Synaptonemal complex protein ZIP1 (ZIP1), Saccharomyces cerevisiae

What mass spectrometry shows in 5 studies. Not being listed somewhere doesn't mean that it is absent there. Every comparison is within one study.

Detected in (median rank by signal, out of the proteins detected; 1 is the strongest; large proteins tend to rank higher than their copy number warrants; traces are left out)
meiotic cells	#280 of 2600 (1 study)

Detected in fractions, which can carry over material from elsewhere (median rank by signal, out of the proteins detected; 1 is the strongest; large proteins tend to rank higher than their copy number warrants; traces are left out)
cultured cells, chromatin	#850 of 4600 (1 study)

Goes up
diploid SK1 budding yeast cells | 5 h vs 0 h in sporulation medium | 1.8x (n=3)
diploid SK1 budding yeast cells | ndt80 deletion vs wild type, both at 10 h in sporulation medium | 3.9x (n=3)

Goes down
chromatin fraction of alpha-factor G1-arrested Saccharomyces cerevisiae cells | Zeocin vs untreated, in wild-type cells | 1.9x (n=3)

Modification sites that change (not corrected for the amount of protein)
S127 phosphorylation (P31111): meiotic Saccharomyces cerevisiae SK1 GAL-NDT80 GAL4.ER cells synchronised by prophase I arrest and release | 80 min (anaphase I) vs 50 min (metaphase I) after prophase I release | 5.2x lower (n=2)
S144 phosphorylation (P31111): meiotic Saccharomyces cerevisiae SK1 GAL-NDT80 GAL4.ER cells synchronised by prophase I arrest and release | 80 min (anaphase I) vs 50 min (metaphase I) after prophase I release | 2.7x lower (n=2)
S763 phosphorylation (P31111): meiotic Saccharomyces cerevisiae SK1 GAL-NDT80 GAL4.ER cells synchronised by prophase I arrest and release | 80 min (anaphase I) vs 50 min (metaphase I) after prophase I release | 4.4x lower (n=2)
S89 phosphorylation (P31111): meiotic Saccharomyces cerevisiae SK1 GAL-NDT80 GAL4.ER cells synchronised by prophase I arrest and release | 80 min (anaphase I) vs 50 min (metaphase I) after prophase I release | 2.6x lower (n=2)
T147 phosphorylation (P31111): meiotic Saccharomyces cerevisiae SK1 GAL-NDT80 GAL4.ER cells synchronised by prophase I arrest and release | 80 min (anaphase I) vs 50 min (metaphase I) after prophase I release | 2.7x lower (n=2)